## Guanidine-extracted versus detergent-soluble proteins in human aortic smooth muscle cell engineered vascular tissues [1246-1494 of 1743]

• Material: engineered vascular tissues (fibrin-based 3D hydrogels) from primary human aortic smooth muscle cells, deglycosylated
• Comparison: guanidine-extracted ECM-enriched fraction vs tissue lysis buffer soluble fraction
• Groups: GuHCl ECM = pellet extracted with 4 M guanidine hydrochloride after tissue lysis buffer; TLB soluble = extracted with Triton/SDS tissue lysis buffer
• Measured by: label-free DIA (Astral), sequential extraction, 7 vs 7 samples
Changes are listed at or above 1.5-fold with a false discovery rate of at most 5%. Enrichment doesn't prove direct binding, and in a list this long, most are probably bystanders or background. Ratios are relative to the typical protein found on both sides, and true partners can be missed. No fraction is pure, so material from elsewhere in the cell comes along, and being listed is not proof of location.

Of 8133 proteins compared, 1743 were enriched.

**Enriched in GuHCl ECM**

| Gene | Accession | Protein name | Fold | Replicates agreeing |
| --- | --- | --- | --- | --- |
| IBTK | Q9P2D0 | Inhibitor of Bruton tyrosine kinase | 1.9-fold | 6/7 |
| PRG4 | Q92954 | Proteoglycan 4 | 1.9-fold | 5/5 |
| RPL13A | P40429 | Large ribosomal subunit protein uL13 | 1.9-fold | 7/7 |
| WDR11 | Q9BZH6 | WD repeat-containing protein 11 | 1.9-fold | 7/7 |
| PPP2R2D | Q66LE6 | Serine/threonine-protein phosphatase 2A 55 kDa regulatory subunit B delta isoform | 1.9-fold | 7/7 |
| NTN4 | Q9HB63 | Netrin-4 | 1.9-fold | 6/6 |
| TOR4A | Q9NXH8 | Torsin-4A | 1.9-fold | 7/7 |
| AP4M1 | O00189 | AP-4 complex subunit mu-1 | 1.9-fold | 7/7 |
| ASS1 | P00966 | Argininosuccinate synthase | 1.9-fold | 7/7 |
| DBN1 | Q16643 | Drebrin | 1.9-fold | 6/7 |
| RIOK2 | Q9BVS4 | Serine/threonine-protein kinase RIO2 | 1.9-fold | 7/7 |
| RPL9 | P32969 | Large ribosomal subunit protein uL6 | 1.9-fold | 7/7 |
| AMMECR1L | Q6DCA0 | AMMECR1-like protein | 1.9-fold | 6/6 |
| ANKRD27 | Q96NW4 | Ankyrin repeat domain-containing protein 27 | 1.9-fold | 7/7 |
| ATRX | P46100 | Transcriptional regulator ATRX | 1.9-fold | 7/7 |
| FARP1 | Q9Y4F1 | FERM, ARHGEF and pleckstrin domain-containing protein 1 | 1.9-fold | 7/7 |
| SIPA1L3 | O60292 | Signal-induced proliferation-associated 1-like protein 3 | 1.9-fold | 7/7 |
| SAP18 | O00422 | Histone deacetylase complex subunit SAP18 | 1.9-fold | 7/7 |
| POLR3F | Q9H1D9 | DNA-directed RNA polymerase III subunit RPC6 | 1.9-fold | 6/7 |
| PHLDB2 | Q86SQ0 | Pleckstrin homology-like domain family B member 2 | 1.9-fold | 7/7 |
| NYNRIN | Q9P2P1 | Protein NYNRIN | 1.9-fold | 5/5 |
| CDK12 | Q9NYV4 | Cyclin-dependent kinase 12 | 1.9-fold | 7/7 |
| THOC6 | Q86W42 | THO complex subunit 6 | 1.9-fold | 7/7 |
| ARHGEF2 | Q92974 | Rho guanine nucleotide exchange factor 2 | 1.9-fold | 7/7 |
| BAG2 | O95816 | BAG family molecular chaperone regulator 2 | 1.9-fold | 6/7 |
| RPL38 | P63173 | Large ribosomal subunit protein eL38 | 1.9-fold | 7/7 |
| GTPBP6 | O43824 | Putative GTP-binding protein 6 | 1.9-fold | 7/7 |
| MAEA | Q7L5Y9 | E3 ubiquitin-protein transferase MAEA | 1.9-fold | 7/7 |
| EXOSC3 | Q9NQT5 | Exosome complex component RRP40 | 1.9-fold | 7/7 |
| SEMA4C | Q9C0C4 | Semaphorin-4C | 1.9-fold | 6/7 |
| STAU1 | O95793 | Double-stranded RNA-binding protein Staufen homolog 1 | 1.9-fold | 6/7 |
| RPS3 | P23396 | Small ribosomal subunit protein uS3 | 1.9-fold | 7/7 |
| GSTCD | A5PKL6 | Glutathione S-transferase C-terminal domain-containing protein | 1.9-fold | 7/7 |
| TAB2 | Q9NYJ8 | TGF-beta-activated kinase 1 and MAP3K7-binding protein 2 | 1.9-fold | 7/7 |
| TRO | Q12816 | Trophinin | 1.9-fold | 7/7 |
| RPL7 | P18124 | Large ribosomal subunit protein uL30 | 1.9-fold | 6/7 |
| ZC3H13 | Q5T200 | Zinc finger CCCH domain-containing protein 13 | 1.9-fold | 7/7 |
| CORO1A | P31146 | Coronin-1A | 1.9-fold | 7/7 |
| C1GALT1C1 | Q96EU7 | C1GALT1-specific chaperone 1 | 1.9-fold | 7/7 |
| RB1 | P06400 | Retinoblastoma-associated protein | 1.9-fold | 6/7 |
| MBTPS1 | Q14703 | Membrane-bound transcription factor site-1 protease | 1.9-fold | 5/6 |
| KATNIP | O60303 | Katanin-interacting protein | 1.9-fold | 5/6 |
| PARP1 | P09874 | Poly [ADP-ribose] polymerase 1 | 1.9-fold | 7/7 |
| BTAF1 | O14981 | TATA-binding protein-associated factor 172 | 1.9-fold | 6/7 |
| MORC2 | Q9Y6X9 | ATPase MORC2 | 1.9-fold | 7/7 |
| KRAS | P01116 | GTPase KRas | 1.9-fold | 7/7 |
| MNAT1 | P51948 | CDK-activating kinase assembly factor MAT1 | 1.9-fold | 6/7 |
| YTHDF1 | Q9BYJ9 | YTH domain-containing family protein 1 | 1.9-fold | 7/7 |
| ACVRL1 | P37023 | Activin receptor type-1-like | 1.9-fold | 4/4 |
| CAPZA2 | P47755 | F-actin-capping protein subunit alpha-2 | 1.9-fold | 6/7 |
| NFAT5 | O94916 | Nuclear factor of activated T-cells 5 | 1.9-fold | 7/7 |
| NOC2L | Q9Y3T9 | Nucleolar complex protein 2 homolog | 1.9-fold | 7/7 |
| DTX3L | Q8TDB6 | E3 ubiquitin-protein ligase DTX3L | 1.9-fold | 7/7 |
| ITPRID2 | P28290 | Protein ITPRID2 | 1.9-fold | 7/7 |
| STK16 | O75716 | Serine/threonine-protein kinase 16 | 1.9-fold | 3/3 |
| AKAP10 | O43572 | A-kinase anchor protein 10, mitochondrial | 1.9-fold | 7/7 |
| MARK3 | P27448 | MAP/microtubule affinity-regulating kinase 3 | 1.9-fold | 7/7 |
| R3HDM2 | A0JNC2 | R3H domain-containing protein 2 | 1.9-fold | 7/7 |
| AMOTL1 | Q8IY63 | Angiomotin-like protein 1 | 1.9-fold | 6/7 |
| RUNX2 | Q13950 | Runt-related transcription factor 2 | 1.9-fold | 6/7 |
| CYTH3 | O43739 | Cytohesin-3 | 1.9-fold | 5/5 |
| HSD17B8 | Q92506 | (3R)-3-hydroxyacyl-CoA dehydrogenase | 1.9-fold | 7/7 |
| TMEM209 | Q96SK2 | Transmembrane protein 209 | 1.9-fold | 7/7 |
| PAN3 | Q58A45 | PAN2-PAN3 deadenylation complex subunit PAN3 | 1.9-fold | 6/6 |
| TRIP4 | Q15650 | Activating signal cointegrator 1 | 1.9-fold | 7/7 |
| MARK2 | Q7KZI7 | Serine/threonine-protein kinase MARK2 | 1.9-fold | 7/7 |
| PAN2 | Q504Q3 | PAN2-PAN3 deadenylation complex catalytic subunit PAN2 | 1.9-fold | 6/6 |
| YTHDC2 | Q9H6S0 | 3'-5' RNA helicase YTHDC2 | 1.9-fold | 7/7 |
| SPC24 | Q8NBT2 | Kinetochore protein Spc24 | 1.9-fold | 7/7 |
| RC3H2 | Q9HBD1 | Roquin-2 | 1.8-fold | 6/7 |
| RIOK1 | Q9BRS2 | Serine/threonine-protein kinase RIO1 | 1.8-fold | 7/7 |
| GID4 | Q8IVV7 | Glucose-induced degradation protein 4 homolog | 1.8-fold | 7/7 |
| DCAF7 | P61962 | DDB1- and CUL4-associated factor 7 | 1.8-fold | 7/7 |
| PPIL2 | Q13356 | RING-type E3 ubiquitin-protein ligase PPIL2 | 1.8-fold | 7/7 |
| DPH6 | Q7L8W6 | Diphthine--ammonia ligase | 1.8-fold | 7/7 |
| INO80B | Q9C086 | INO80 complex subunit B | 1.8-fold | 7/7 |
| RPS3A | P61247 | Small ribosomal subunit protein eS1 | 1.8-fold | 7/7 |
| ZNF579 | Q8NAF0 | Zinc finger protein 579 | 1.8-fold | 6/7 |
| TNIP1 | Q15025 | TNFAIP3-interacting protein 1 | 1.8-fold | 5/5 |
| SAP30 | O75446 | Histone deacetylase complex subunit SAP30 | 1.8-fold | 7/7 |
| NKIRAS2 | Q9NYR9 | NF-kappa-B inhibitor-interacting Ras-like protein 2 | 1.8-fold | 7/7 |
| SCAF1 | Q9H7N4 | Splicing factor, arginine/serine-rich 19 | 1.8-fold | 7/7 |
| ARHGEF40 | Q8TER5 | Rho guanine nucleotide exchange factor 40 | 1.8-fold | 7/7 |
| ZMAT2 | Q96NC0 | Zinc finger matrin-type protein 2 | 1.8-fold | 6/7 |
| HNRNPM | P52272 | Heterogeneous nuclear ribonucleoprotein M | 1.8-fold | 7/7 |
| TSR1 | Q2NL82 | Pre-rRNA-processing protein TSR1 homolog | 1.8-fold | 7/7 |
| MAPKBP1 | O60336 | Mitogen-activated protein kinase-binding protein 1 | 1.8-fold | 7/7 |
| NFATC2 | Q13469 | Nuclear factor of activated T-cells, cytoplasmic 2 | 1.8-fold | 6/7 |
| PGLYRP2 | Q96PD5 | N-acetylmuramoyl-L-alanine amidase | 1.8-fold | 7/7 |
| ATF6B | Q99941 | Cyclic AMP-dependent transcription factor ATF-6 beta | 1.8-fold | 6/7 |
| RGS12 | O14924 | Regulator of G-protein signaling 12 | 1.8-fold | 6/6 |
| NCOA5 | Q9HCD5 | Nuclear receptor coactivator 5 | 1.8-fold | 7/7 |
| FAT1 | Q14517 | Protocadherin Fat 1 | 1.8-fold | 7/7 |
| RNF2 | Q99496 | E3 ubiquitin-protein ligase RING2 | 1.8-fold | 5/7 |
| LARP1B | Q659C4 | La-related protein 1B | 1.8-fold | 6/7 |
| KANK1 | Q14678 | KN motif and ankyrin repeat domain-containing protein 1 | 1.8-fold | 7/7 |
| TOP3B | O95985 | DNA topoisomerase 3-beta-1 | 1.8-fold | 7/7 |
| PML | P29590 | Protein PML | 1.8-fold | 6/7 |
| KANK2 | Q63ZY3 | KN motif and ankyrin repeat domain-containing protein 2 | 1.8-fold | 7/7 |
| MRPL15 | Q9P015 | Large ribosomal subunit protein uL15m | 1.8-fold | 7/7 |
| HNRNPF | P52597 | Heterogeneous nuclear ribonucleoprotein F | 1.8-fold | 7/7 |
| SH2B3 | Q9UQQ2 | SH2B adapter protein 3 | 1.8-fold | 5/5 |
| APOBEC3C | Q9NRW3 | DNA dC->dU-editing enzyme APOBEC-3C | 1.8-fold | 7/7 |
| MARCHF7 | Q9H992 | E3 ubiquitin-protein ligase MARCHF7 | 1.8-fold | 5/6 |
| SF3A2 | Q15428 | Splicing factor 3A subunit 2 | 1.8-fold | 6/7 |
| TRIM25 | Q14258 | E3 ubiquitin/ISG15 ligase TRIM25 | 1.8-fold | 7/7 |
| MDN1 | Q9NU22 | Midasin | 1.8-fold | 5/5 |
| FRMD6 | Q96NE9 | FERM domain-containing protein 6 | 1.8-fold | 7/7 |
| SRGAP1 | Q7Z6B7 | SLIT-ROBO Rho GTPase-activating protein 1 | 1.8-fold | 7/7 |
| TRIOBP | Q9H2D6 | TRIO and F-actin-binding protein | 1.8-fold | 7/7 |
| IQSEC1 | Q6DN90 | IQ motif and SEC7 domain-containing protein 1 | 1.8-fold | 7/7 |
| GARRE1 | O15063 | Granule associated Rac and RHOG effector protein 1 | 1.8-fold | 5/6 |
| MRPS9 | P82933 | Small ribosomal subunit protein uS9m | 1.8-fold | 7/7 |
| BRAP | Q7Z569 | BRCA1-associated protein | 1.8-fold | 7/7 |
| RPS6KA4 | O75676 | Ribosomal protein S6 kinase alpha-4 | 1.8-fold | 6/7 |
| CEP131 | Q9UPN4 | Centrosomal protein of 131 kDa | 1.8-fold | 6/7 |
| CSNK2A1 | P68399 | Casein kinase II subunit alpha | 1.8-fold | 7/7 |
| HIVEP2 | P31629 | Transcription factor HIVEP2 | 1.8-fold | 6/6 |
| AKAP9 | Q99996 | A-kinase anchor protein 9 | 1.8-fold | 6/7 |
| RFC5 | P40937 | Replication factor C subunit 5 | 1.8-fold | 6/7 |
| MRPL23 | Q16540 | Large ribosomal subunit protein uL23m | 1.8-fold | 6/7 |
| PROS1 | P07225 | Vitamin K-dependent protein S | 1.8-fold | 7/7 |
| NUP160 | Q12769 | Nuclear pore complex protein Nup160 | 1.8-fold | 6/7 |
| OBSL1 | O75147 | Obscurin-like protein 1 | 1.8-fold | 7/7 |
| NFIA | Q12857 | Nuclear factor 1 A-type | 1.8-fold | 7/7 |
| ANKZF1 | Q9H8Y5 | tRNA endonuclease ANKZF1 | 1.8-fold | 7/7 |
| CMSS1 | Q9BQ75 | Protein CMSS1 | 1.8-fold | 6/7 |
| SMARCAL1 | Q9NZC9 | SWI/SNF-related matrix-associated actin-dependent regulator of chromatin subfamily A-like protein 1 | 1.8-fold | 7/7 |
| RNF20 | Q5VTR2 | E3 ubiquitin-protein ligase BRE1A | 1.8-fold | 6/7 |
| WRAP73 | Q9P2S5 | WD repeat-containing protein WRAP73 | 1.8-fold | 6/7 |
| MYO9A | B2RTY4 | Unconventional myosin-IXa | 1.8-fold | 7/7 |
| FBLN7 | Q53RD9 | Fibulin-7 | 1.8-fold | 7/7 |
| EXOSC1 | Q9Y3B2 | Exosome complex component CSL4 | 1.8-fold | 7/7 |
| KIF7 | Q2M1P5 | Kinesin-like protein KIF7 | 1.8-fold | 7/7 |
| TIMP3 | P35625 | Metalloproteinase inhibitor 3 | 1.8-fold | 7/7 |
| LPIN3 | Q9BQK8 | Phosphatidate phosphatase LPIN3 | 1.8-fold | 5/5 |
| TCP1 | P17987 | T-complex protein 1 subunit alpha | 1.8-fold | 7/7 |
| MRPL40 | Q9NQ50 | Large ribosomal subunit protein mL40 | 1.8-fold | 6/7 |
| AFF4 | Q9UHB7 | AF4/FMR2 family member 4 | 1.8-fold | 7/7 |
| RNF40 | O75150 | E3 ubiquitin-protein ligase BRE1B | 1.8-fold | 6/7 |
| CPSF3 | Q9UKF6 | Cleavage and polyadenylation specificity factor subunit 3 | 1.8-fold | 7/7 |
| NUBPL | Q8TB37 | Iron-sulfur cluster transfer protein NUBPL | 1.8-fold | 7/7 |
| VRK1 | Q99986 | Serine/threonine-protein kinase VRK1 | 1.8-fold | 6/7 |
| KSR1 | Q8IVT5 | Kinase suppressor of Ras 1 | 1.8-fold | 7/7 |
| DYRK1A | Q13627 | Dual specificity tyrosine-phosphorylation-regulated kinase 1A | 1.8-fold | 7/7 |
| WDR5 | P61964 | WD repeat-containing protein 5 | 1.8-fold | 6/7 |
| RCOR3 | Q9P2K3 | REST corepressor 3 | 1.8-fold | 6/7 |
| HDAC2 | Q92769 | Histone deacetylase 2 | 1.8-fold | 7/7 |
| ACOT8 | O14734 | Acyl-coenzyme A thioesterase 8 | 1.8-fold | 7/7 |
| IGFBP5 | P24593 | Insulin-like growth factor-binding protein 5 | 1.8-fold | 7/7 |
| TUFM | P49411 | Elongation factor Tu, mitochondrial | 1.8-fold | 7/7 |
| MAGT1 | Q9H0U3 | Dolichyl-diphosphooligosaccharide--protein glycosyltransferase subunit MAGT1 | 1.8-fold | 7/7 |
| NEMF | O60524 | Ribosome quality control complex subunit NEMF | 1.8-fold | 7/7 |
| RUBCN | Q92622 | Run domain Beclin-1-interacting and cysteine-rich domain-containing protein | 1.8-fold | 5/5 |
| RPTOR | Q8N122 | Regulatory-associated protein of mTOR | 1.8-fold | 7/7 |
| CPSF1 | Q10570 | Cleavage and polyadenylation specificity factor subunit 1 | 1.8-fold | 7/7 |
| LUC7L3 | O95232 | Luc7-like protein 3 | 1.8-fold | 7/7 |
| IFI16 | Q16666 | Gamma-interferon-inducible protein 16 | 1.8-fold | 7/7 |
| ABI3BP | Q7Z7G0 | Target of Nesh-SH3 | 1.8-fold | 7/7 |
| INPP5F | Q9Y2H2 | Phosphatidylinositide phosphatase SAC2 | 1.8-fold | 7/7 |
| LIF | P15018 | Leukemia inhibitory factor | 1.8-fold | 2/2 |
| SNIP1 | Q8TAD8 | Smad nuclear-interacting protein 1 | 1.8-fold | 7/7 |
| SRSF2 | Q01130 | Serine/arginine-rich splicing factor 2 | 1.8-fold | 6/7 |
| SH3BP2 | P78314 | SH3 domain-binding protein 2 | 1.8-fold | 7/7 |
| HIGD1A | Q9Y241 | HIG1 domain family member 1A, mitochondrial | 1.8-fold | 6/7 |
| ABCF2 | Q9UG63 | ATP-binding cassette sub-family F member 2 | 1.8-fold | 7/7 |
| WWP2 | O00308 | NEDD4-like E3 ubiquitin-protein ligase WWP2 | 1.8-fold | 6/7 |
| CDK17 | Q00537 | Cyclin-dependent kinase 17 | 1.8-fold | 7/7 |
| SYDE1 | Q6ZW31 | Rho GTPase-activating protein SYDE1 | 1.8-fold | 7/7 |
| DDX28 | Q9NUL7 | Probable ATP-dependent RNA helicase DDX28 | 1.8-fold | 7/7 |
| RPL27A | P46776 | Large ribosomal subunit protein uL15 | 1.8-fold | 7/7 |
| PCDHGB7 | Q9Y5F8 | Protocadherin gamma-B7 | 1.8-fold | 6/7 |
| GPX3 | P22352 | Glutathione peroxidase 3 | 1.8-fold | 7/7 |
| TBL1X | O60907 | F-box-like/WD repeat-containing protein TBL1X | 1.8-fold | 6/7 |
| MRPL9 | Q9BYD2 | Large ribosomal subunit protein bL9m | 1.8-fold | 6/7 |
| TM7SF2 | O76062 | Delta(14)-sterol reductase TM7SF2 | 1.7-fold | 6/6 |
| WDR73 | Q6P4I2 | Integrator complex assembly factor WDR73 | 1.7-fold | 7/7 |
| PLEKHB2 | Q96CS7 | Pleckstrin homology domain-containing family B member 2 | 1.7-fold | 7/7 |
| NUP42 | O15504 | Nucleoporin NUP42 | 1.7-fold | 6/6 |
| PARP12 | Q9H0J9 | Protein mono-ADP-ribosyltransferase PARP12 | 1.7-fold | 6/7 |
| BMPER | Q8N8U9 | BMP-binding endothelial regulator protein | 1.7-fold | 6/7 |
| IFT172 | Q9UG01 | Intraflagellar transport protein 172 homolog | 1.7-fold | 7/7 |
| HMGXB4 | Q9UGU5 | HMG domain-containing protein 4 | 1.7-fold | 6/6 |
| NOB1 | Q9ULX3 | RNA-binding protein NOB1 | 1.7-fold | 7/7 |
| A1BG | P04217 | Alpha-1B-glycoprotein | 1.7-fold | 7/7 |
| MRPS21 | P82921 | Small ribosomal subunit protein bS21m | 1.7-fold | 7/7 |
| CLIP4 | Q8N3C7 | CAP-Gly domain-containing linker protein 4 | 1.7-fold | 5/5 |
| C15orf39 | Q6ZRI6 | Uncharacterized protein C15orf39 | 1.7-fold | 5/5 |
| DTWD2 | Q8NBA8 | tRNA-uridine aminocarboxypropyltransferase 2 | 1.7-fold | 7/7 |
| SRSF11 | Q05519 | Serine/arginine-rich splicing factor 11 | 1.7-fold | 7/7 |
| GAS2L1 | Q99501 | GAS2-like protein 1 | 1.7-fold | 7/7 |
| CRLF1 | O75462 | Cytokine receptor-like factor 1 | 1.7-fold | 7/7 |
| CSNK1E | P49674 | Casein kinase I isoform epsilon | 1.7-fold | 7/7 |
| SLIT3 | O75094 | Slit homolog 3 protein | 1.7-fold | 7/7 |
| CPEB4 | Q17RY0 | Cytoplasmic polyadenylation element-binding protein 4 | 1.7-fold | 7/7 |
| DNAJC16 | Q9Y2G8 | DnaJ homolog subfamily C member 16 | 1.7-fold | 7/7 |
| DDX55 | Q8NHQ9 | ATP-dependent RNA helicase DDX55 | 1.7-fold | 7/7 |
| ERCC6 | Q03468 | DNA excision repair protein ERCC-6 | 1.7-fold | 6/7 |
| MAFG | O15525 | Transcription factor MafG | 1.7-fold | 6/7 |
| IFT74 | Q96LB3 | Intraflagellar transport protein 74 homolog | 1.7-fold | 5/7 |
| EIF2AK2 | P19525 | Interferon-induced, double-stranded RNA-activated protein kinase | 1.7-fold | 7/7 |
| PLEKHA1 | Q9HB21 | Pleckstrin homology domain-containing family A member 1 | 1.7-fold | 7/7 |
| TRNAU1AP | Q9NX07 | tRNA selenocysteine 1-associated protein 1 | 1.7-fold | 7/7 |
| TCF7/TCF7L1/TCF7L2/… | P36402 | Transcription factor 7 | 1.7-fold | 7/7 |
| AFAP1 | Q8N556 | Actin filament-associated protein 1 | 1.7-fold | 7/7 |
| DDB2 | Q92466 | DNA damage-binding protein 2 | 1.7-fold | 6/7 |
| CDKN1A | P38936 | Cyclin-dependent kinase inhibitor 1 | 1.7-fold | 6/7 |
| NR2F2 | P24468 | COUP transcription factor 2 | 1.7-fold | 7/7 |
| PLEKHM1 | Q9Y4G2 | Pleckstrin homology domain-containing family M member 1 | 1.7-fold | 6/7 |
| RIT1 | Q92963 | GTP-binding protein Rit1 | 1.7-fold | 6/6 |
| IFRD2 | Q12894 | Interferon-related developmental regulator 2 | 1.7-fold | 6/7 |
| MED17 | Q9NVC6 | Mediator of RNA polymerase II transcription subunit 17 | 1.7-fold | 7/7 |
| ZGPAT | Q8N5A5 | Zinc finger CCCH-type with G patch domain-containing protein | 1.7-fold | 7/7 |
| LSG1 | Q9H089 | Large subunit GTPase 1 homolog | 1.7-fold | 7/7 |
| SYNCRIP | O60506 | Heterogeneous nuclear ribonucleoprotein Q | 1.7-fold | 7/7 |
| VPS72 | Q15906 | Vacuolar protein sorting-associated protein 72 homolog | 1.7-fold | 7/7 |
| AP2M1 | Q3ZC13 | AP-2 complex subunit mu | 1.7-fold | 7/7 |
| RPL5 | P46777 | Large ribosomal subunit protein uL18 | 1.7-fold | 6/7 |
| PTDSS1 | P48651 | Phosphatidylserine synthase 1 | 1.7-fold | 6/7 |
| BIRC2 | Q13490 | Baculoviral IAP repeat-containing protein 2 | 1.7-fold | 7/7 |
| MEN1 | O00255 | Menin | 1.7-fold | 7/7 |
| CALCOCO1 | Q9P1Z2 | Calcium-binding and coiled-coil domain-containing protein 1 | 1.7-fold | 7/7 |
| MRPL45 | Q9BRJ2 | Large ribosomal subunit protein mL45 | 1.7-fold | 7/7 |
| EP300 | Q09472 | Histone acetyltransferase p300 | 1.7-fold | 7/7 |
| MRPL35 | Q9NZE8 | Large ribosomal subunit protein bL35m | 1.7-fold | 6/7 |
| GUK1 | Q16774 | Guanylate kinase | 1.7-fold | 7/7 |
| LSM14B | Q9BX40 | Protein LSM14 homolog B | 1.7-fold | 6/7 |
| ACTR5 | Q9H9F9 | Actin-related protein 5 | 1.7-fold | 5/6 |
| EXOSC2 | Q13868 | Exosome complex component RRP4 | 1.7-fold | 6/7 |
| CAMK2G | Q13555 | Calcium/calmodulin-dependent protein kinase type II subunit gamma | 1.7-fold | 7/7 |
| WDR37 | Q9Y2I8 | WD repeat-containing protein 37 | 1.7-fold | 6/7 |
| LIG3 | P49916 | DNA ligase 3 | 1.7-fold | 7/7 |
| MTFR1L | Q9H019 | Mitochondrial fission regulator 1-like | 1.7-fold | 7/7 |
| ELOA | Q14241 | Elongin-A | 1.7-fold | 7/7 |
| GPSM1 | Q86YR5 | G-protein-signaling modulator 1 | 1.7-fold | 7/7 |
| EEFSEC | P57772 | Selenocysteine-specific elongation factor | 1.7-fold | 7/7 |
| DVL2 | O14641 | Segment polarity protein dishevelled homolog DVL-2 | 1.7-fold | 7/7 |
| PHF10 | Q2T9V9 | PHD finger protein 10 | 1.7-fold | 6/7 |
| TACO1 | Q9BSH4 | Translational activator of cytochrome c oxidase 1 | 1.7-fold | 7/7 |
| DNAJB4 | Q9UDY4 | DnaJ homolog subfamily B member 4 | 1.7-fold | 7/7 |
| HAUS8 | Q9BT25 | HAUS augmin-like complex subunit 8 | 1.7-fold | 5/7 |
| UBASH3B | Q8TF42 | Ubiquitin-associated and SH3 domain-containing protein B | 1.7-fold | 7/7 |
| AGAP1 | Q9UPQ3 | Arf-GAP with GTPase, ANK repeat and PH domain-containing protein 1 | 1.7-fold | 7/7 |
| FAM91A1 | Q658Y4 | Protein FAM91A1 | 1.7-fold | 7/7 |
| COL12A1 | Q99715 | Collagen alpha-1(XII) chain | 1.7-fold | 7/7 |
| APCDD1L | Q8NCL9 | Protein APCDD1-like | 1.7-fold | 7/7 |
| DIMT1 | Q9UNQ2 | Dimethyladenosine transferase | 1.7-fold | 7/7 |
| CTSF | Q9UBX1 | Cathepsin F | 1.7-fold | 7/7 |
| LUC7L2 | Q9Y383 | Putative RNA-binding protein Luc7-like 2 | 1.7-fold | 7/7 |